Saccharomyces cerevisiae YBR056W (Uncharacterized glycosyl hydrolase YBR056W) [P38081]

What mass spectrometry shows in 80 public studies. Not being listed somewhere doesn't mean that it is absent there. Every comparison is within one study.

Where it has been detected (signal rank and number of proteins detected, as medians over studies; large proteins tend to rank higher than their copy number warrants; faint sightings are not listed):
- meiotic cells  no. 680 of 2600 (1 study)
- colonies  no. 800 of 2500 (1 study)
- cultured cells  no. 910 of 3200 (71 studies, middle half 720 to 1300)

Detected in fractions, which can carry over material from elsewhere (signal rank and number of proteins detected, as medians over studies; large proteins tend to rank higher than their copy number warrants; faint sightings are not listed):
- cultured cells, chromatin  no. 540 of 4600 (1 study)
- cultured cells, vacuoles  no. 340 of 1200 (3 studies, 320 to 380)
- cultured cells, crude membranes  no. 630 of 3500 (1 study)
- cultured cells, ER membranes, Rtn1 immunoisolation  no. 540 of 2300 (1 study)
- cultured cells, ER membranes, Elo3 immunoisolation  no. 560 of 2100 (1 study)
- cultured cells, carbonate-washed membranes  no. 680 of 2900 (1 study)
- cultured cells, nucleus  no. 820 of 3400 (1 study)

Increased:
- tunicamycin (4 h) vs untreated — wild-type Saccharomyces cerevisiae cells grown in SCD medium — 8.8× (n=4)
- tunicamycin (2 h) vs untreated — wild-type Saccharomyces cerevisiae cells grown in SCD medium — 2× (n=4)
- rpn4 deletion vs wild type, both untreated — wild-type Saccharomyces cerevisiae cells grown in SCD medium — 2.4× (n=4)
- tunicamycin (4 h) vs untreated, in rpn4 deletion cells — wild-type Saccharomyces cerevisiae cells grown in SCD medium — 3.2× (n=4)
- 42 °C for 30 min vs 25 °C — Saccharomyces cerevisiae cultures (total lysate) — 3.1× (n=3)
- nitrogen limitation (C/N 50) vs carbon limitation — Saccharomyces cerevisiae chemostat cultures at dilution rate 0.2 per hour — 1.5× (n=2)
- heat stress 37 °C for 30 min vs 25 °C, both with bortezomib — Saccharomyces cerevisiae cells in culture, treated with bortezomib — 1.6× (n=3)
- ups1Δ vs wild type — Saccharomyces cerevisiae cells grown in synthetic complete glucose medium — 1.7× (n=4)
- 42 °C for 60 min vs 25 °C, wild type — Saccharomyces cerevisiae cells — 3× (n=3)
- Hsf1 depletion with Msn2/Msn4 deletion vs wild type, at 37 °C for 60 min — Saccharomyces cerevisiae cells — 2.2× (n=3)
- 42 °C for 30 min vs 25 °C, Hsf1-depleted Msn2/4-deleted cells — Saccharomyces cerevisiae anchor-away strain cells — 2× (n=3)
- ubc4 deletion vs wild type — exponentially growing Saccharomyces cerevisiae W303 cells in YEPD medium at 25 °C — 1.3× (n=3)
- 2 h glycerol at 37°C vs glucose, wild type — Saccharomyces cerevisiae BY4741 cells — 1.9× (n=4)
- desiccated and rehydrated soluble fraction vs total lysate — clarified lysate of Saccharomyces cerevisiae BY4742 cells from log-phase culture — 1.5× (n=3)
- 8 mM DTT (2 h) vs untreated — whole-cell homogenate of Saccharomyces cerevisiae (strain SSY122) cells grown in SCD medium — 5.5× (n=3)
- 2 ug/ml tunicamycin (3 h) vs untreated — whole-cell homogenate of Saccharomyces cerevisiae (strain SSY122) cells grown in SCD medium — 6.7× (n=3)
- ethanol vs glucose as carbon source, wild type — Saccharomyces cerevisiae cells — 2.5× (n=4)

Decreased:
- 2 h recovery vs YPE growth, wild type — Saccharomyces cerevisiae cells — 1.9× (n=3)
- oleate vs glucose as carbon source — whole cells of Saccharomyces cerevisiae strain BY4741 — 1.5× (n=4)

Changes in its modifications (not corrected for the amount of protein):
- T25 phosphorylation (P38081): nitrogen starvation vs exponential growth, wild type — Saccharomyces cerevisiae wild-type cells grown in synthetic dextrose complete medium — 1.9× lower (n=6)